== Arabidopsis thaliana Thioredoxin reductase 2 (NTR2) [Q39242] ==

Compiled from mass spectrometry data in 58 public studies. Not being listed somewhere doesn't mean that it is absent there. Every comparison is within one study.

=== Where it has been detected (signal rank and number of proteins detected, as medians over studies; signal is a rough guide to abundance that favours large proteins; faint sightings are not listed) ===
- cultured cells  rank 230 of 3500 (3 studies, 120 to 420)
- cell suspension culture  rank 300 of 4800 (1 study)
- root  rank 330 of 4800 (7 studies, 88 to 1200)
- leaf epidermis  rank 730 of 3700 (1 study)
- seedling  rank 740 of 3800 (18 studies, middle half 490 to 940)
- leaf epidermis (Arabidopsis thaliana with Fusarium graminearum)  rank 740 of 3600 (1 study)
- mature pollen  rank 770 of 3700 (1 study)
- whole plant  rank 940 of 4500 (4 studies, 280 to 1300)
- seedling (Arabidopsis thaliana with Actinacidiphila bryophytorum)  rank 800 of 2400 (1 study)
- shoot  rank 1100 of 4400 (5 studies, 530 to 2500)
- leaf  rank 910 of 2600 (13 studies, middle half 830 to 980)
- seedling (Arabidopsis thaliana with Actinacidiphila cocklensis)  rank 870 of 2400 (1 study)
- seed  rank 1500 of 4600 (2 studies, 850 to 2100)
- rosette  rank 1900 of 3800 (3 studies, 540 to 3300)

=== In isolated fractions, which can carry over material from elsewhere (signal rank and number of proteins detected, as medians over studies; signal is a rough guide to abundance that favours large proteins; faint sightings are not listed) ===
- cell suspension culture, soluble fraction  rank 40 of 6000 (1 study)
- hypocotyl, cytosol  rank 86 of 2900 (1 study)
- leaf apoplast, apoplastic fluid (Arabidopsis thaliana with Albugo laibachii)  rank 400 of 2000 (1 study)
- leaf apoplast, apoplastic fluid (Arabidopsis thaliana with Albugo candida)  rank 430 of 2000 (1 study)
- leaf apoplast, apoplastic fluid  rank 410 of 1800 (1 study)
- root, plasma membrane  rank 1200 of 4800 (1 study)

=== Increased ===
- 48 h vs 26 h after imbibition [seeds of Arabidopsis thaliana Col-0]: 5.1× (n=3)
- 72 h vs 48 h after imbibition [seeds of Arabidopsis thaliana Col-0]: 2.8× (n=3)
- nitrogen starvation vs control with nitrogen [Arabidopsis thaliana Col-0 plants]: 1.5× (n=4)
- nitrogen starvation vs control with nitrogen, in atg5 knockout [Arabidopsis thaliana plants]: 2.1× (n=4)
- nitrogen starvation vs control with nitrogen, in atg7 knockout [Arabidopsis thaliana plants]: 1.8× (n=4)
- nitrogen starvation vs control with nitrogen, in atg8 nine-gene mutant [Arabidopsis thaliana plants]: 1.6× (n=4)

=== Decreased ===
- cold (5 °C, 7 days) at low light vs 20 °C at standard light, both with dexamethasone [leaves of hydroponically grown Arabidopsis thaliana plants carrying dexamethasone-inducible HvCKX2 (DEX:CKX)]: 4.1×
- 72 h white light vs 0 h (etiolated) [whole seedlings of Arabidopsis thaliana Col-0 grown 3 days in the dark]: 2.7× (n=3)
- 96 h white light vs 0 h (etiolated) [whole seedlings of Arabidopsis thaliana Col-0 grown 3 days in the dark]: 3.1× (n=3)

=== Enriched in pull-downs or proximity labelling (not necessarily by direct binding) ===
- MTF BirA mitochondrial pull-down vs wild-type control pull-down [streptavidin pull-downs of mitochondria from Arabidopsis thaliana root cell cultures]: 2.6× (n=3)
- mRACE pull-down of MTF-labelled mitochondria vs wild-type negative control, root cultures [mRACE affinity purifications from Arabidopsis thaliana root cultures]: 3.3× (n=3)